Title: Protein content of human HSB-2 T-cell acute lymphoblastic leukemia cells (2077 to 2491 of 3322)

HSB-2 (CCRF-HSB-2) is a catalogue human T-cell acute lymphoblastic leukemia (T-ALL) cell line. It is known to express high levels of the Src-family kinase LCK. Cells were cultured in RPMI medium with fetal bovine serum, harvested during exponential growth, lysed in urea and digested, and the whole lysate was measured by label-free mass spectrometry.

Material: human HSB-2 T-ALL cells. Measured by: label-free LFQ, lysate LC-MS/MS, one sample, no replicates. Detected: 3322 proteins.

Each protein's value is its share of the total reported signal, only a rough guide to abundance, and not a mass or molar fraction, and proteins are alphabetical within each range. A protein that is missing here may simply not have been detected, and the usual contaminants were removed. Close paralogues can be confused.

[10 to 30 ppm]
AAAS (Aladin); AARSD1 (Alanyl-tRNA editing protein Aarsd1); ABCC1/ABCC3 (Multidrug resistance-associated protein 1); ABR (Active breakpoint cluster region-related protein); ACAP2 (Arf-GAP with coiled-coil, ANK repeat and PH domain-containing protein 2); ACBD7 (Acyl-CoA-binding domain-containing protein 7); ACOT13 (Acyl-coenzyme A thioesterase 13); ACTR1B (Beta-centractin); ACYP1 (Acylphosphatase-1); ADD3 (Gamma-adducin); ADGRE5/ADGRE2 (Adhesion G protein-coupled receptor E5).
AGK (Acylglycerol kinase, mitochondrial); AGL (Glycogen debranching enzyme); AGO2 (Protein argonaute-2); AKAP8 (A-kinase anchor protein 8); AKAP8L (A-kinase anchor protein 8-like); ALDH16A1 (Aldehyde dehydrogenase family 16 member A1); ANAPC1 (Anaphase-promoting complex subunit 1); ANKFY1 (Rabankyrin-5); ANKMY2 (Ankyrin repeat and MYND domain-containing protein 2); AP2A2 (AP-2 complex subunit alpha-2); AP2S1 (AP-2 complex subunit sigma).
AP3S1 (AP-3 complex subunit sigma-1); APOBR (Apolipoprotein B receptor); ARFGAP1 (ADP-ribosylation factor GTPase-activating protein 1); ARFGAP2 (ADP-ribosylation factor GTPase-activating protein 2); ARFGAP3 (ADP-ribosylation factor GTPase-activating protein 3); ARFGEF1 (Brefeldin A-inhibited guanine nucleotide-exchange protein 1); ARL8B (ADP-ribosylation factor-like protein 8B); ARMC1 (Armadillo repeat-containing protein 1); ASCC1 (Activating signal cointegrator 1 complex subunit 1); ASCC3 (Activating signal cointegrator 1 complex subunit 3); ASH2L (Set1/Ash2 histone methyltransferase complex subunit ASH2).
ATG4B (Cysteine protease ATG4B); ATP6V1G1 (V-type proton ATPase subunit G 1); ATP6V1H (V-type proton ATPase subunit H); ATRX (Transcriptional regulator ATRX); BARHL1 (BarH-like 1 homeobox protein); BAZ1A (Bromodomain adjacent to zinc finger domain protein 1A); BCKDHA (2-oxoisovalerate dehydrogenase subunit alpha, mitochondrial); BIN1 (Myc box-dependent-interacting protein 1); BLOC1S2 (Biogenesis of lysosome-related organelles complex 1 subunit 2); BLVRB (Flavin reductase (NADPH)); BMI1/PCGF2 (Polycomb complex protein BMI-1).
BMS1 (Ribosome biogenesis protein BMS1 homolog); BOD1L1/BOD1 (Biorientation of chromosomes in cell division protein 1-like 1); BRD2 (Bromodomain-containing protein 2); CBS (Cystathionine beta-synthase); CCDC6 (Coiled-coil domain-containing protein 6); CCDC97 (Coiled-coil domain-containing protein 97); CCM2 (Cerebral cavernous malformations 2 protein); CCNK (Cyclin-K); CDK5RAP3 (CDK5 regulatory subunit-associated protein 3); CENPV (Centromere protein V); CEP170/CEP170P1 (Centrosomal protein of 170 kDa).
CEP55 (Centrosomal protein of 55 kDa); CETN2/CETN1 (Centrin-2); CFAP20 (Cilia- and flagella-associated protein 20); CHAF1A (Chromatin assembly factor 1 subunit A); CHAMP1 (Chromosome alignment-maintaining phosphoprotein 1); CHRAC1 (Chromatin accessibility complex protein 1); CIAO2B (Cytosolic iron-sulfur assembly component 2B); CISD1 (CDGSH iron-sulfur domain-containing protein 1); CISD2 (CDGSH iron-sulfur domain-containing protein 2); CLEC16A (Protein CLEC16A); CLPTM1 (Putative lipid scramblase CLPTM1).
CLPX (ATP-dependent clpX-like chaperone, mitochondrial); CMTR1 (Cap-specific mRNA (nucleoside-2'-O-)-methyltransferase 1); CNOT2 (CCR4-NOT transcription complex subunit 2); CNOT3 (CCR4-NOT transcription complex subunit 3); COASY (Bifunctional coenzyme A synthase); CPSF7 (Cleavage and polyadenylation specificity factor subunit 7); CPT2 (Carnitine O-palmitoyltransferase 2, mitochondrial); CREB1/CREM (Cyclic AMP-responsive element-binding protein 1); CRIP2 (Cysteine-rich protein 2); CRLF3 (Cytokine receptor-like factor 3); CRNKL1 (Crooked neck-like protein 1).
CRTAP (Cartilage-associated protein); CSNK1A1/CSNK1A1L (Casein kinase I isoform alpha); CTDSPL2 (CTD small phosphatase-like protein 2); CUL1 (Cullin-1); CUL4B (Cullin-4B); CUTC (Copper homeostasis protein cutC homolog); CWC15 (Spliceosome-associated protein CWC15 homolog); CYP51A1 (Lanosterol 14-alpha demethylase); DARS2 (Aspartate--tRNA ligase, mitochondrial); DCP1A (mRNA-decapping enzyme 1A); DCTN3 (Dynactin subunit 3).
DDRGK1 (DDRGK domain-containing protein 1); DDX27 (Probable ATP-dependent RNA helicase DDX27); DDX49 (Probable ATP-dependent RNA helicase DDX49); DDX54 (ATP-dependent RNA helicase DDX54); DDX56 (Probable ATP-dependent RNA helicase DDX56); DHCR24 (Delta(24)-sterol reductase); DHRS7 (Dehydrogenase/reductase SDR family member 7); DHX16 (Pre-mRNA-splicing factor ATP-dependent RNA helicase DHX16); DHX36 (ATP-dependent DNA/RNA helicase DHX36); DHX38 (Pre-mRNA-splicing factor ATP-dependent RNA helicase PRP16); DIDO1 (Death-inducer obliterator 1).
DNAJC11 (DnaJ homolog subfamily C member 11); DNMT3A (DNA (cytosine-5)-methyltransferase 3A); DNTTIP2 (Deoxynucleotidyltransferase terminal-interacting protein 2); DOHH (Deoxyhypusine hydroxylase); DUS3L (tRNA-dihydrouridine(47) synthase [NAD(P)(+)]-like); DYNLT1 (Dynein light chain Tctex-type 1); DYNLT3 (Dynein light chain Tctex-type 3); EDC3 (Enhancer of mRNA-decapping protein 3); EED (Polycomb protein EED); EEFSEC (Selenocysteine-specific elongation factor); EFL1 (Elongation factor-like GTPase 1).
EIF2B4 (Translation initiation factor eIF2B subunit delta); EIPR1 (EARP and GARP complex-interacting protein 1); EMC1 (ER membrane protein complex subunit 1); EMD (Emerin); EMG1 (Ribosomal RNA small subunit methyltransferase NEP1); ENOPH1 (Enolase-phosphatase E1); EPS15 (Epidermal growth factor receptor substrate 15); EPS15L1 (Epidermal growth factor receptor substrate 15-like 1); ESF1 (ESF1 homolog); ETV6 (Transcription factor ETV6); EXOC4 (Exocyst complex component 4).
EXOC5 (Exocyst complex component 5); EXOC7 (Exocyst complex component 7); EXOSC1 (Exosome complex component CSL4); EXOSC3 (Exosome complex component RRP40); EXOSC4 (Exosome complex component RRP41); EXOSC9 (Exosome complex component RRP45); EZH2 (Histone-lysine N-methyltransferase EZH2); F11R (Junctional adhesion molecule A); FADS1 (Acyl-CoA (8-3)-desaturase); FAF2 (FAS-associated factor 2); FAH (Fumarylacetoacetase).
FAM114A2 (Protein FAM114A2); FAM50A/FAM50B (Protein FAM50A); FANCD2 (Fanconi anemia group D2 protein); FAR1 (Fatty acyl-CoA reductase 1); FDXR (NADPH:adrenodoxin oxidoreductase, mitochondrial); FGD3 (FYVE, RhoGEF and PH domain-containing protein 3); FHIP2A (FHF complex subunit HOOK interacting protein 2A); FKBP2 (Peptidyl-prolyl cis-trans isomerase FKBP2); FLI1 (Friend leukemia integration 1 transcription factor); FLOT1 (Flotillin-1); FNTA (Protein farnesyltransferase/geranylgeranyltransferase type-1 subunit alpha).
FTO (Alpha-ketoglutarate-dependent dioxygenase FTO); GABARAPL2/GABARAPL1 (Gamma-aminobutyric acid receptor-associated protein-like 2); GABPA (GA-binding protein alpha chain); GAK (Cyclin-G-associated kinase); GALNT7 (N-acetylgalactosaminyltransferase 7); GBF1 (Golgi-specific brefeldin A-resistance guanine nucleotide exchange factor 1); GBP1/GBP2 (Guanylate-binding protein 1); GCSH (Glycine cleavage system H protein, mitochondrial); GEMIN4 (Gem-associated protein 4); GGA1 (ADP-ribosylation factor-binding protein GGA1); GIGYF2 (GRB10-interacting GYF protein 2).
GIMAP5 (GTPase IMAP family member 5); GMFB (Glia maturation factor beta); GNA13 (Guanine nucleotide-binding protein subunit alpha-13); GNAQ (Guanine nucleotide-binding protein G(q) subunit alpha); GNB4 (Guanine nucleotide-binding protein subunit beta-4); GNL1 (Guanine nucleotide-binding protein-like 1); GNS (N-acetylglucosamine-6-sulfatase); GOLGB1 (Golgin subfamily B member 1); GPKOW (G-patch domain and KOW motifs-containing protein); GPX1 (Glutathione peroxidase 1); GRIPAP1 (GRIP1-associated protein 1).
GRN (Progranulin); GTF2E1 (General transcription factor IIE subunit 1); GTF2F1 (General transcription factor IIF subunit 1); GTF3C1 (General transcription factor 3C polypeptide 1); GUK1 (Guanylate kinase); HACD3 (Very-long-chain (3R)-3-hydroxyacyl-CoA dehydratase 3); HDHD2 (Haloacid dehalogenase-like hydrolase domain-containing protein 2); HEBP2 (Heme-binding protein 2); HEXA (Beta-hexosaminidase subunit alpha); HGS (Hepatocyte growth factor-regulated tyrosine kinase substrate); HIBCH (3-hydroxyisobutyryl-CoA hydrolase, mitochondrial).
HOOK3 (Protein Hook homolog 3); HS2ST1 (Heparan sulfate 2-O-sulfotransferase 1); ICAM3 (Intercellular adhesion molecule 3); IRF2BP1 (Interferon regulatory factor 2-binding protein 1); IRF2BPL (Probable E3 ubiquitin-protein ligase IRF2BPL); IRF3 (Interferon regulatory factor 3); ITCH/WWP1 (E3 ubiquitin-protein ligase Itchy homolog); ITGA4 (Integrin alpha-4); IWS1 (Protein IWS1 homolog); JAK3 (Tyrosine-protein kinase JAK3); JUND (Transcription factor JunD).
KGD4 (Alpha-ketoglutarate dehydrogenase component 4); KIFBP (KIF-binding protein); KLC2 (Kinesin light chain 2); KPNA6 (Importin subunit alpha-7); KRAS (GTPase KRas); LAIR1/LAIR2 (Leukocyte-associated immunoglobulin-like receptor 1); LARP4 (La-related protein 4); LARP7 (La-related protein 7); LAT (Linker for activation of T-cells family member 1); LIG3 (DNA ligase 3); LIMK2 (LIM domain kinase 2).
LIPA (Lysosomal acid lipase/cholesteryl ester hydrolase); LSM1 (U6 snRNA-associated Sm-like protein LSm1); LSM14B (Protein LSM14 homolog B); MACROH2A2 (Core histone macro-H2A.2); MAD2L1 (Mitotic spindle assembly checkpoint protein MAD2A); MAGT1 (Dolichyl-diphosphooligosaccharide--protein glycosyltransferase subunit MAGT1); MAK16 (Protein MAK16 homolog); MAP1LC3B/MAP1LC3B2/MAP1LC3A (Microtubule-associated protein 1 light chain 3 beta); MAP1S (Microtubule-associated protein 1S); MAPK3/MAPK4/MAPK6 (Mitogen-activated protein kinase 3); MAPKAPK3/TSSK3/PRKY/… (MAP kinase-activated protein kinase 3).
MAPT (Microtubule-associated protein tau); MAX (Protein max); MAZ (Myc-associated zinc finger protein); MBD3 (Methyl-CpG-binding domain protein 3); MCRIP1 (Mapk-regulated corepressor-interacting protein 1); MED15 (Mediator of RNA polymerase II transcription subunit 15); MED20 (Mediator of RNA polymerase II transcription subunit 20); MOB4 (MOB-like protein phocein); MORC3 (MORC family CW-type zinc finger protein 3); MPHOSPH10 (U3 small nucleolar ribonucleoprotein protein MPP10); MRE11 (Double-strand break repair protein MRE11).
MRPL11 (Large ribosomal subunit protein uL11m); MRPL13 (Large ribosomal subunit protein uL13m); MRPL14 (Large ribosomal subunit protein uL14m); MRPL16 (Large ribosomal subunit protein uL16m); MRPL24 (Large ribosomal subunit protein uL24m); MRPL3 (Large ribosomal subunit protein uL3m); MRPL37 (Large ribosomal subunit protein mL37); MRPL45 (Large ribosomal subunit protein mL45); MRPS17 (Small ribosomal subunit protein uS17m); MRPS2 (Small ribosomal subunit protein uS2m); MRPS9 (Small ribosomal subunit protein uS9m).
MSMO1 (Methylsterol monooxygenase 1); MT-ATP8 (ATP synthase F(0) complex subunit 8); MTX1 (Metaxin-1); MTX2 (Metaxin-2); MVB12B (Multivesicular body subunit 12B); MYO9B (Unconventional myosin-IXb); NBN (Nibrin); NCAPD3 (Condensin-2 complex subunit D3); NCOR1 (Nuclear receptor corepressor 1); NCSTN (Nicastrin); NDC80 (Kinetochore protein NDC80 homolog).
NDUFA2 (NADH dehydrogenase [ubiquinone] 1 alpha subcomplex subunit 2); NDUFA7 (NADH dehydrogenase [ubiquinone] 1 alpha subcomplex subunit 7); NDUFS7 (NADH dehydrogenase [ubiquinone] iron-sulfur protein 7, mitochondrial); NDUFV3 (NADH dehydrogenase [ubiquinone] flavoprotein 3, mitochondrial); NENF (Neudesin); NFYC (Nuclear transcription factor Y subunit gamma); NIBAN1 (Protein Niban 1); NIFK (MKI67 FHA domain-interacting nucleolar phosphoprotein); NIPBL (Nipped-B-like protein); NKRF (NF-kappa-B-repressing factor); NLE1 (Notchless protein homolog 1).
NOL6 (Nucleolar protein 6); NOL9 (Polynucleotide 5'-hydroxyl-kinase NOL9); NOP16 (Nucleolar protein 16); NPTN (Neuroplastin); NRBP1 (Nuclear receptor-binding protein); NSD2 (Histone-lysine N-methyltransferase NSD2); NUBP1/ADGB (Cytosolic Fe-S cluster assembly factor NUBP1); NUBP2 (Cytosolic Fe-S cluster assembly factor NUBP2); NUDT4 (Diphosphoinositol polyphosphate phosphohydrolase 2); NUP58 (Nucleoporin p58/p45); OGFOD1 (Prolyl 3-hydroxylase OGFOD1).
OSBPL11 (Oxysterol-binding protein-related protein 11); PAK1 (Serine/threonine-protein kinase PAK 1); PARN (Poly(A)-specific ribonuclease PARN); PARVG (Gamma-parvin); PC (Pyruvate carboxylase, mitochondrial); PCID2 (PCI domain-containing protein 2); PCYT2 (Ethanolamine-phosphate cytidylyltransferase); PDE7A (High affinity 3',5'-cyclic-AMP phosphodiesterase 7A); PDLIM2 (PDZ and LIM domain protein 2); PDPR (Pyruvate dehydrogenase phosphatase regulatory subunit, mitochondrial); PDXDC1/PDXDC2P (Pyridoxal-dependent decarboxylase domain-containing protein 1).
PEX19 (Peroxisomal biogenesis factor 19); PGRMC2 (Membrane-associated progesterone receptor component 2); PHF14 (PHD finger protein 14); PHIP (PH-interacting protein); PIH1D1 (PIH1 domain-containing protein 1); PIK3CD (Phosphatidylinositol 4,5-bisphosphate 3-kinase catalytic subunit delta isoform); PM20D2 (Xaa-Arg dipeptidase); POFUT1 (GDP-fucose protein O-fucosyltransferase 1); POLD3 (DNA polymerase delta subunit 3); POLE3 (DNA polymerase epsilon subunit 3); POLR1A (DNA-directed RNA polymerase I subunit RPA1).
POLR2G (DNA-directed RNA polymerase II subunit RPB7); POLR2I (DNA-directed RNA polymerase II subunit RPB9); POR (NADPH--cytochrome P450 reductase); POU2F1/POU2F2/POU2F3 (POU domain, class 2, transcription factor 1); PPAN (Suppressor of SWI4 1 homolog); PPHLN1 (Periphilin-1); PPIE (Peptidyl-prolyl cis-trans isomerase E); PPIP5K2/PPIP5K1 (Inositol hexakisphosphate and diphosphoinositol-pentakisphosphate kinase 2); PPM1A (Protein phosphatase 1A); PPP1CC (Serine/threonine-protein phosphatase PP1-gamma catalytic subunit); PPP1R2/PPP1R2B (Protein phosphatase inhibitor 2).
PRIM1 (DNA primase small subunit); PRKAA1 (5'-AMP-activated protein kinase catalytic subunit alpha-1); PRKCQ (Protein kinase C theta type); PRRC1 (Protein PRRC1); PRRC2A (Protein PRRC2A); PSMB10 (Proteasome subunit beta type-10); PTRH2 (Peptidyl-tRNA hydrolase 2, mitochondrial); PUM1 (Pumilio homolog 1); PUM2 (Pumilio homolog 2); PYGL (Glycogen phosphorylase, liver form); Q6ZSR9 (Uncharacterized protein FLJ45252).
RAB11FIP1 (Rab11 family-interacting protein 1); RALB (Ras-related protein Ral-B); RAP2B/RAP2A (Ras-related protein Rap-2b); RBM27 (RNA-binding protein 27); RBM28 (RNA-binding protein 28); RDX (Radixin); REPS1/REPS2 (RalBP1-associated Eps domain-containing protein 1); RER1 (Protein RER1); RIPK1 (Receptor-interacting serine/threonine-protein kinase 1); RNASET2 (Ribonuclease T2); RNF114 (E3 ubiquitin-protein ligase RNF114).
RNF126 (E3 ubiquitin-protein ligase RNF126); RPF2 (Ribosome production factor 2 homolog); RPL7L1 (Ribosomal protein uL30-like); RPS4Y1 (Small ribosomal subunit protein eS4, Y isoform 1); RPS6KA1 (Ribosomal protein S6 kinase alpha-1); RRAS2 (Ras-related protein R-Ras2); RRP1 (Ribosomal RNA processing protein 1 homolog A); RRP12 (RRP12-like protein); RRP7A/RRP7BP (Ribosomal RNA-processing protein 7 homolog A); RSBN1 (Lysine-specific demethylase 9); RSF1 (Remodeling and spacing factor 1).
SAP30BP (SAP30-binding protein); SARS2 (Serine--tRNA ligase, mitochondrial); SBNO1/SBNO2 (Protein strawberry notch homolog 1); SCAF8 (SR-related and CTD-associated factor 8); SCAMP1 (Secretory carrier-associated membrane protein 1); SCYL2 (SCY1-like protein 2); SDCBP (Syntenin-1); SEC23IP (SEC23-interacting protein); SEC24B (Protein transport protein Sec24B); SELENOF (Selenoprotein F); SGPL1 (Sphingosine-1-phosphate lyase 1).
SH2D1A (SH2 domain-containing protein 1A); SIN3A (Paired amphipathic helix protein Sin3a); SIT1 (Signaling threshold-regulating transmembrane adapter 1); SLC1A4 (Neutral amino acid transporter A); SLC25A10 (Mitochondrial dicarboxylate carrier); SLC25A12 (Electrogenic aspartate/glutamate antiporter SLC25A12, mitochondrial); SLC25A20 (Mitochondrial carnitine/acylcarnitine carrier protein); SLC29A1 (Equilibrative nucleoside transporter 1); SLC4A1AP (Kanadaptin); SMAD3 (Mothers against decapentaplegic homolog 3); SMAD4/SREBF2 (Mothers against decapentaplegic homolog 4).
SMAP1 (Stromal membrane-associated protein 1); SNAP29 (Synaptosomal-associated protein 29); SNRNP27 (U4/U6.U5 small nuclear ribonucleoprotein 27 kDa protein); SNX12 (Sorting nexin-12); SOD2 (Superoxide dismutase [Mn], mitochondrial); SP1 (Transcription factor Sp1); SPN (Leukosialin); SPTLC1 (Serine palmitoyltransferase 1); SQLE (Squalene monooxygenase); SRR (Serine racemase); SS18 (Protein SSXT).
SSBP3 (Single-stranded DNA-binding protein 3); STIM1/STIM2 (Stromal interaction molecule 1); STK38 (Serine/threonine-protein kinase 38); STK39 (STE20/SPS1-related proline-alanine-rich protein kinase); STX7 (Syntaxin-7); SUPT4H1 (Transcription elongation factor SPT4); SZRD1 (SUZ RNA-binding domain-containing); TBC1D10C (Carabin); TBC1D15 (TBC1 domain family member 15); TBC1D5 (TBC1 domain family member 5); TBCE (Tubulin-specific chaperone E).
TERF2 (Telomeric repeat-binding factor 2); THOC7 (THO complex subunit 7); TIMM8B (Mitochondrial import inner membrane translocase subunit Tim8 B); TMA7 (Translation machinery-associated protein 7); TMEM165 (Putative divalent cation/proton antiporter TMEM165); TMEM263 (Transmembrane protein 263); TMX2 (Thioredoxin-related transmembrane protein 2); TNPO2 (Transportin-2); TNS4 (Tensin-4); TOMM34 (Mitochondrial import receptor subunit TOM34); TP53RK (EKC/KEOPS complex subunit TP53RK).
TPP1 (Tripeptidyl-peptidase 1); TRNT1 (CCA tRNA nucleotidyltransferase 1, mitochondrial); TRRAP (Transformation/transcription domain-associated protein); TXN2 (Thioredoxin, mitochondrial); TXNDC9 (Thioredoxin domain-containing protein 9); UBFD1 (Ubiquitin domain-containing protein UBFD1); UBXN4 (UBX domain-containing protein 4); UFL1 (E3 UFM1-protein ligase 1); UPF2 (Regulator of nonsense transcripts 2); USP11 (Ubiquitin carboxyl-terminal hydrolase 11); USP47 (Ubiquitin carboxyl-terminal hydrolase 47).
UTP14A/UTP14C (U3 small nucleolar RNA-associated protein 14 homolog A); UTP18 (U3 small nucleolar RNA-associated protein 18 homolog); VPS36 (Vacuolar protein-sorting-associated protein 36); WAC (WW domain-containing adapter protein with coiled-coil); WDR3 (WD repeat-containing protein 3); WDR33 (pre-mRNA 3' end processing protein WDR33); WDR48 (WD repeat-containing protein 48); WDR6 (tRNA (34-2'-O)-methyltransferase regulator WDR6); WDR70 (WD repeat-containing protein 70); WDR74 (WD repeat-containing protein 74); XAB2 (Pre-mRNA-splicing factor SYF1).
XPOT (Exportin-T); YTHDC1 (YTH domain-containing protein 1); YTHDF3 (YTH domain-containing family protein 3); ZCCHC8 (Zinc finger CCHC domain-containing protein 8); ZMPSTE24 (CAAX prenyl protease 1 homolog); ZMYM2 (Zinc finger MYM-type protein 2); ZNF330 (Zinc finger protein 330); ZNF512 (Zinc finger protein 512).